## Danio rerio cav1, Caveolin

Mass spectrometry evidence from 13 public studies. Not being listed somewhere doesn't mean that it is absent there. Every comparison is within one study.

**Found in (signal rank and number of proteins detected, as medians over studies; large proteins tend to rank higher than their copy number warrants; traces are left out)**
- heart atrium [no. 160 of 830 (1 study)]
- atrium [no. 460 of 5300 (1 study)]
- ventricle [no. 580 of 5000 (1 study)]
- larval trunk [no. 720 of 5700 (1 study)]
- gastrointestinal tract [no. 570 of 1700 (1 study)]
- PAC2 cells [no. 1400 of 6400 (1 study)]
- larva [no. 1500 of 6000 (1 study)]
- endothelial cells [no. 920 of 2000 (1 study)]
- heart [no. 740 of 1200 (1 study)]
- embryo [no. 2800 of 7700 (1 study)]
- eye [no. 1900 of 2700 (1 study)]
- liver [no. 3200 of 5200 (1 study)]

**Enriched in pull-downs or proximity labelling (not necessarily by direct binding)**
- ventricles of adult zebrafish hearts | fully decellularized vs native whole ventricles | quantified only in fully decellularized (n=3)

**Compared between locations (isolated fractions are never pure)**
- lens of adult wild-type AB zebrafish | lens nucleus vs lens cortex | 3.9x higher (n=3)